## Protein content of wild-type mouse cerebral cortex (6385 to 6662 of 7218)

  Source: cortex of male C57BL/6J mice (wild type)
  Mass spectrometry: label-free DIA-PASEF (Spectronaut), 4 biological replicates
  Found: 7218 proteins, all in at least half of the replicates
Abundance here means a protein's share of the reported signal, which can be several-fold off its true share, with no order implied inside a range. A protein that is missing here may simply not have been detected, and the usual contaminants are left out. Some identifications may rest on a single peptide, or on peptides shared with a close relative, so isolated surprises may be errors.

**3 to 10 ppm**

| symbol | description |
| --- | --- |
| 2410002F23Rik | Isoform of Q3TE80, RIKEN cDNA 2410002F23 gene |
| Aars2 | Alanine--tRNA ligase, mitochondrial |
| Aasdhppt | L-aminoadipate-semialdehyde dehydrogenase-phosphopantetheinyl transferase |
| Abcc1 | Multidrug resistance-associated protein 1 |
| Abhd13 | Protein ABHD13 |
| Acap3 | ArfGAP with coiled-coil, ankyrin repeat and PH domains 3 |
| Acy3 | N-acyl-aromatic-L-amino acid amidohydrolase (carboxylate-forming) |
| Ahctf1 | Protein ELYS |
| Ahsa2 | Activator of 90 kDa heat shock protein ATPase homolog 2 |
| Alg3 | Dol-P-Man:Man(5)GlcNAc(2)-PP-Dol alpha-1,3-mannosyltransferase |
| Amot | Angiomotin |
| Anapc10 | Anaphase-promoting complex subunit 10 |
| Ap1ar | Isoform of E9PYF7, Adaptor-related protein complex 1-associated regulatory protein |
| Apod | Apolipoprotein D |
| Aqr | RNA helicase aquarius |
| Arap1 | Arf-GAP with Rho-GAP domain, ANK repeat and PH domain-containing protein 1 |
| Arhgef28 | Rho guanine nucleotide exchange factor 28 |
| Arid1a | AT-rich interactive domain-containing protein 1A |
| Ark2n | Protein ARK2N |
| Asb1 | Ankyrin repeat and SOCS box protein 1 |
| Asb13 | Ankyrin repeat and SOCS box protein 13 |
| Asph | Aspartyl/asparaginyl beta-hydroxylase |
| Atp11a | Phospholipid-transporting ATPase IH |
| B3galnt1 | UDP-GalNAc:beta-1,3-N-acetylgalactosaminyltransferase 1 |
| Bccip | BRCA2 and CDKN1A-interacting protein |
| C1ql3 | Complement C1q-like protein 3 |
| C5 | Complement C5 |
| Ca8 | Carbonic anhydrase-related protein |
| Ccdc50 | Coiled-coil domain-containing protein 50 |
| Cdc123 | Translation initiation factor eIF2 assembly protein |
| Cdc73 | Parafibromin |
| Cdkn2c | Cyclin-dependent kinase 4 inhibitor C |
| Cebpzos | Protein CEBPZOS |
| Cep97 | Centrosomal protein of 97 kDa |
| Cfap20 | Cilia- and flagella-associated protein 20 |
| Champ1 | Chromosome alignment-maintaining phosphoprotein 1 |
| Ckmt2 | Creatine kinase S-type, mitochondrial |
| Clcn2 | Chloride channel protein 2 |
| Clip4 | CAP-Gly domain-containing linker protein 4 |
| Cln3 | Battenin |
| Cntn3 | Contactin-3 |
| Cntn6 | Contactin-6 |
| Coa5 | Cytochrome c oxidase assembly factor 5 |
| Col6a1 | Collagen alpha-1(VI) chain |
| Copz2 | Coatomer subunit zeta-2 |
| Cox18 | Cytochrome c oxidase assembly protein COX18, mitochondrial |
| Crebbp | Histone lysine acetyltransferase CREBBP |
| Crtc3 | CREB-regulated transcription coactivator 3 |
| Csf1r | Macrophage colony-stimulating factor 1 receptor |
| Cux1 | Homeobox protein cut-like 1 |
| D17h6s53e | Uncharacterized protein C6orf47 homolog |
| Dcx | Neuronal migration protein doublecortin |
| Ddx47 | Probable ATP-dependent RNA helicase DDX47 |
| Dido1 | Death-inducer obliterator 1 |
| Dnajb5 | DnaJ homolog subfamily B member 5 |
| Dock11 | Dedicator of cytokinesis protein 11 |
| Dop1b | Protein DOP1B |
| Drap1 | Dr1-associated corepressor |
| Dtd2 | D-aminoacyl-tRNA deacylase 2 |
| Dusp12 | Dual specificity protein phosphatase 12 |
| Eeig1 | Early estrogen-induced gene 1 protein |
| Eif1ad | Probable RNA-binding protein EIF1AD |
| Elof1 | Transcription elongation factor 1 homolog |
| Eml6 | Echinoderm microtubule-associated protein-like 6 |
| Engase | Cytosolic endo-beta-N-acetylglucosaminidase |
| Erbb4 | Receptor tyrosine-protein kinase erbB-4 |
| Fam110b | Protein FAM110B |
| Fam184a | Family with sequence similarity 184, member A |
| Fbxw11 | F-box/WD repeat-containing protein 11 |
| Ferry3 | FERRY endosomal RAB5 effector complex subunit 3 |
| Fmo1 | Flavin-containing monooxygenase 1 |
| Focad | Focadhesin |
| Frmd4a | FERM domain-containing protein 4A |
| Gabrg1 | Gamma-aminobutyric acid receptor subunit gamma-1 |
| Galnt17 | Polypeptide N-acetylgalactosaminyltransferase 17 |
| Gla | Alpha-galactosidase A |
| Glipr2 | Golgi-associated plant pathogenesis-related protein 1 |
| Golga1 | Golgin subfamily A member 1 |
| Golga5 | Golgin subfamily A member 5 |
| Gpr151 | G-protein coupled receptor 151 protein |
| Grk5 | G protein-coupled receptor kinase 5 |
| Gstt3 | Glutathione S-transferase theta-3 |
| Hebp2 | Heme-binding protein 2 |
| Herc1 | HECT and RLD domain-containing E3 ubiquitin protein ligase family member 1 |
| Herpud2 | Homocysteine-responsive endoplasmic reticulum-resident ubiquitin-like domain member 2 protein |
| Hgh1 | Protein HGH1 homolog |
| Hic2 | Hypermethylated in cancer 2 protein |
| Hivep2 | Transcription factor HIVEP2 |
| Homer3 | Homer protein homolog 3 |
| Icmt | Protein-S-isoprenylcysteine O-methyltransferase |
| Ift140 | Intraflagellar transport protein 140 homolog |
| Igf2r | Cation-independent mannose-6-phosphate receptor |
| Igfbp4 | Insulin-like growth factor-binding protein 4 |
| Ighmbp2 | Isoform of P40694, DNA-binding protein SMUBP-2 |
| Igsf1 | Immunoglobulin superfamily member 1 |
| Igtp | Immunity-related GTPase family M protein 3 |
| Il6st | Interleukin-6 receptor subunit beta |
| Inpp4b | Isoform of Q6P1Y8, Type II inositol 3,4-bisphosphate 4-phosphatase |
| Inpp5f | Phosphatidylinositide phosphatase SAC2 |
| Ints6 | Integrator complex subunit 6 |
| Iqce | IQ domain-containing protein E |
| Irak1 | Interleukin-1 receptor-associated kinase 1 |
| Ireb2 | Iron-responsive element-binding protein 2 |
| Josd1 | Josephin-1 |
| Kbtbd3 | Kelch repeat and BTB domain-containing protein 3 |
| Kcmf1 | E3 ubiquitin-protein ligase KCMF1 |
| Kctd2 | Isoform of Q8CEZ0, BTB/POZ domain-containing protein KCTD2 |
| Klf13 | Krueppel-like factor 13 |
| Klhdc2 | Kelch domain-containing protein 2 |
| Klhdc9 | Kelch domain-containing protein 9 |
| Kndc1 | Kinase non-catalytic C-lobe domain-containing protein 1 |
| Kptn | KICSTOR complex protein kaptin |
| Krtcap2 | Dolichyl-diphosphooligosaccharide--protein glycosyltransferase subunit KCP2 |
| Leo1 | RNA polymerase-associated protein LEO1 |
| Lipt1 | Lipoyl amidotransferase LIPT1, mitochondrial |
| Lrch3 | DISP complex protein LRCH3 |
| Lrif1 | Ligand-dependent nuclear receptor-interacting factor 1 |
| Lrrc61 | Leucine-rich repeat-containing protein 61 |
| Lrrk2 | Leucine-rich repeat serine/threonine-protein kinase 2 |
| Lrsam1 | E3 ubiquitin-protein ligase LRSAM1 |
| Lss | Lanosterol synthase |
| Ly6c1 | Lymphocyte antigen 6C1 |
| Ly6g6e | Lymphocyte antigen 6G6e |
| Man2a2 | Alpha-mannosidase 2x |
| Map3k12 | Mitogen-activated protein kinase kinase kinase 12 |
| Mapk7 | Mitogen-activated protein kinase 7 |
| Mb | Myoglobin |
| Mcc | Mutated in colorectal cancers |
| Mcf2l | Isoform of Q64096, Guanine nucleotide exchange factor DBS |
| Mcm3ap | Germinal-center associated nuclear protein |
| Mcmbp | Mini-chromosome maintenance complex-binding protein |
| Mcur1 | Mitochondrial calcium uniporter regulator 1 |
| Meak7 | MTOR-associated protein MEAK7 |
| Med11 | Mediator of RNA polymerase II transcription subunit 11 |
| Med30 | Mediator of RNA polymerase II transcription subunit 30 |
| Med8 | Mediator of RNA polymerase II transcription subunit 8 |
| Megf10 | Multiple epidermal growth factor-like domains protein 10 |
| Megf9 | Multiple epidermal growth factor-like domains protein 9 |
| Mepce | 7SK snRNA methylphosphate capping enzyme |
| Mettl13 | eEF1A lysine and N-terminal methyltransferase |
| Mid1ip1 | Mid1-interacting protein 1 |
| Mios | GATOR2 complex protein MIOS |
| Mme | Neprilysin |
| Mpp7 | MAGUK p55 subfamily member 7 |
| Mrgbp | MRG/MORF4L-binding protein |
| Mtres1 | Mitochondrial transcription rescue factor 1 |
| Mtus2 | Microtubule-associated tumor suppressor candidate 2 homolog |
| Myo9b | Unconventional myosin-IXb |
| Nckap1l | Nck-associated protein 1-like |
| Ndc1 | Nucleoporin NDC1 |
| Nes | Nestin |
| Nexn | Isoform of Q7TPW1, Nexilin |
| Niban1 | Protein Niban 1 |
| Nlk | Serine/threonine-protein kinase NLK |
| Nmnat2 | Nicotinamide/nicotinic acid mononucleotide adenylyltransferase 2 |
| Nos1ap | Carboxyl-terminal PDZ ligand of neuronal nitric oxide synthase protein |
| Nphp4 | Nephrocystin-4 |
| Nr2f1 | COUP transcription factor 1 |
| Nrm | Nurim |
| Nsun6 | tRNA (cytosine(72)-C(5))-methyltransferase NSUN6 |
| Nup50 | Nuclear pore complex protein Nup50 |
| Ogfod1 | Prolyl 3-hydroxylase OGFOD1 |
| Olfm3 | Noelin-3 |
| Otud7a | OTU domain-containing protein 7A |
| Pagr1a | PAXIP1-associated glutamate-rich protein 1A |
| Pak4 | Serine/threonine-protein kinase PAK 4 |
| Pank1 | Pantothenate kinase 1 |
| Papola | Poly(A) polymerase alpha |
| Pbrm1 | Protein polybromo-1 |
| Pcid2 | PCI domain-containing protein 2 |
| Pcsk1 | Neuroendocrine convertase 1 |
| Pdcl | Phosducin-like protein |
| Pdp2 | [Pyruvate dehydrogenase [acetyl-transferring]]-phosphatase 2, mitochondrial |
| Pds5a | Sister chromatid cohesion protein PDS5 homolog A |
| Phf6 | PHD finger protein 6 |
| Phlda3 | Pleckstrin homology-like domain family A member 3 |
| Pkn1 | Serine/threonine-protein kinase N1 |
| Plekha7 | Pleckstrin homology domain-containing family A member 7 |
| Plekhf2 | Pleckstrin homology domain-containing family F member 2 |
| Polr2c | DNA-directed RNA polymerase II subunit RPB3 |
| Polr2l | DNA-directed RNA polymerases I, II, and III subunit RPABC5 |
| Pon1 | Serum paraoxonase/arylesterase 1 |
| Ppie | Peptidyl-prolyl cis-trans isomerase E |
| Ppm1k | Protein phosphatase Mn(2+)-dependent 1K |
| Ppp1r10 | Serine/threonine-protein phosphatase 1 regulatory subunit 10 |
| Ppp4r1 | Serine/threonine-protein phosphatase 4 regulatory subunit 1 |
| Prpf38b | Pre-mRNA-splicing factor 38B |
| Prr12 | Proline-rich protein 12 |
| Prr5 | Proline-rich protein 5 |
| Psme3ip1 | PSME3-interacting protein |
| Pum3 | Pumilio homolog 3 |
| Rad21 | Double-strand-break repair protein rad21 homolog |
| Ralgps2 | Ras-specific guanine nucleotide-releasing factor RalGPS2 |
| Raph1 | Ras association (RalGDS/AF-6) and pleckstrin homology domains 1 |
| Rc3h1 | Roquin-1 |
| Rchy1 | RING finger and CHY zinc finger domain-containing protein 1 |
| Rcor1 | REST corepressor 1 |
| Rfx3 | Transcription factor RFX3 |
| Rgma | Repulsive guidance molecule A |
| Rhbdl3 | Rhomboid-related protein 3 |
| Ring1 | E3 ubiquitin-protein ligase RING1 |
| Rlig1 | RNA ligase 1 |
| Rmdn1 | Regulator of microtubule dynamics protein 1 |
| Rnf114 | E3 ubiquitin-protein ligase RNF114 |
| Rnf41 | E3 ubiquitin-protein ligase NRDP1 |
| Rpe | Ribulose-phosphate 3-epimerase |
| Rpf2 | Ribosome production factor 2 homolog |
| Rusc1 | AP-4 complex accessory subunit RUSC1 |
| Rwdd4 | RWD domain-containing protein 4 |
| Scaf1 | Splicing factor, arginine/serine-rich 19 |
| Scap | Sterol regulatory element-binding protein cleavage-activating protein |
| Scgn | Secretagogin |
| Scn9a | Sodium channel protein type 9 subunit alpha |
| Selenoi | Ethanolaminephosphotransferase 1 |
| Serpini1 | Neuroserpin |
| Sfr1 | Swi5-dependent recombination DNA repair protein 1 homolog |
| Sgce | Epsilon-sarcoglycan |
| Sgf29 | SAGA-associated factor 29 |
| Sh3bp5l | SH3 domain-binding protein 5-like |
| Sh3rf1 | E3 ubiquitin-protein ligase SH3RF1 |
| Skic3 | Superkiller complex protein 3 |
| Slain1 | SLAIN motif-containing protein 1 |
| Slc18a2 | Synaptic vesicular amine transporter |
| Slc25a32 | Solute carrier family 25 member 32 |
| Slc33a1 | Acetyl-coenzyme A transporter 1 |
| Slc5a3 | Sodium/myo-inositol cotransporter |
| Slc7a6 | Y+L amino acid transporter 2 |
| Smarcd2 | SWI/SNF-related matrix-associated actin-dependent regulator of chromatin subfamily D member 2 |
| Smg1 | Serine/threonine-protein kinase SMG1 |
| Smim20 | Small integral membrane protein 20 |
| Snx10 | Sorting nexin-10 |
| Sowahc | Ankyrin repeat domain-containing protein SOWAHC |
| Sp3 | Transcription factor Sp3 |
| Speg | Isoform of Q62407, Striated muscle-specific serine/threonine-protein kinase |
| Sppl2b | Signal peptide peptidase-like 2B |
| Ssh2 | Protein phosphatase Slingshot homolog 2 |
| St3gal5 | Lactosylceramide alpha-2,3-sialyltransferase |
| Syf2 | Pre-mRNA-splicing factor SYF2 |
| Sympk | Symplekin |
| Syt16 | Synaptotagmin-16 |
| Szt2 | KICSTOR complex protein SZT2 |
| Taf6l | TAF6-like RNA polymerase II p300/CBP-associated factor-associated factor 65 kDa subunit 6L |
| Tbc1d8 | TBC1 domain family member 8 |
| Tbkbp1 | TANK-binding kinase 1-binding protein 1 |
| Ten1 | CST complex subunit TEN1 |
| Terf2ip | Telomeric repeat-binding factor 2-interacting protein 1 |
| Tex2 | Testis-expressed protein 2 |
| Thbs4 | Thrombospondin-4 |
| Tlnrd1 | Talin rod domain-containing protein 1 |
| Tmed1 | Transmembrane emp24 domain-containing protein 1 |
| Tmem200a | Transmembrane protein 200A |
| Tmem9 | Proton-transporting V-type ATPase complex assembly regulator TMEM9 |
| Tor1b | Torsin-1B |
| Tp53bp2 | Apoptosis-stimulating of p53 protein 2 |
| Trim35 | E3 ubiquitin-protein ligase TRIM35 |
| Trmt10c | tRNA methyltransferase 10 homolog C |
| Trmt1l | tRNA (guanine(27)-N(2))-dimethyltransferase |
| Tspan15 | Tetraspanin-15 |
| Tspoap1 | Peripheral-type benzodiazepine receptor-associated protein 1 |
| Ttll7 | Tubulin polyglutamylase TTLL7 |
| Tut7 | Terminal uridylyltransferase 7 |
| Txnl4b | Thioredoxin-like protein 4B |
| Unc13c | Protein unc-13 homolog C |
| Usp13 | Ubiquitin carboxyl-terminal hydrolase 13 |
| Usp30 | Ubiquitin carboxyl-terminal hydrolase 30 |
| Usp33 | Ubiquitin carboxyl-terminal hydrolase 33 |
| Usp34 | Ubiquitin carboxyl-terminal hydrolase 34 |
| Wdr35 | WD repeat-containing protein 35 |
| Xkr7 | XK-related protein 7 |
| Xrcc5 | X-ray repair cross-complementing protein 5 |
| Ybx3 | Y-box-binding protein 3 |
| Yeats4 | YEATS domain-containing protein 4 |
| Ypel5 | Protein yippee-like 5 |
| Zbtb20 | Zinc finger and BTB domain-containing protein 20 |
| Zc3h18 | Zinc finger CCCH domain-containing protein 18 |
| Zdhhc9 | Palmitoyltransferase ZDHHC9 |
| Zfand5 | AN1-type zinc finger protein 5 |
| Zfp947 | Predicted gene, EG210853 |